Early nodulin-like protein 9 (LOC100273206), Zea mays

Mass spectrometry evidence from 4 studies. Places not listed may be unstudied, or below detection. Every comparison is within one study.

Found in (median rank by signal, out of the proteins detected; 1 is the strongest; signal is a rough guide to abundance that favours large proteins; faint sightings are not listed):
  leaf  no. 220 of 1700 (1 study)
  root  no. 870 of 1600 (2 studies, 640 to 1100)

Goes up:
  water stress vs well-watered [leaves of drought-sensitive popcorn inbred line L61 (Zea mays var. everta)]: 1.8-fold (n=3)
  low nitrogen (10% N) vs high nitrogen (100% N) [leaves of popcorn inbred line P2 (high nitrogen use efficiency) at V6 stage]: 2.5-fold (n=3)
  drought (10 days) vs well-watered, in inbred B73 [RuBisCO-depleted leaf extracts of maize inbred B73]: 86-fold (n=3)
  low nitrogen (10% N) vs high nitrogen (100% N) [roots of popcorn inbred line L80 (low nitrogen use efficiency) at V6 stage]: 3.2-fold (n=3)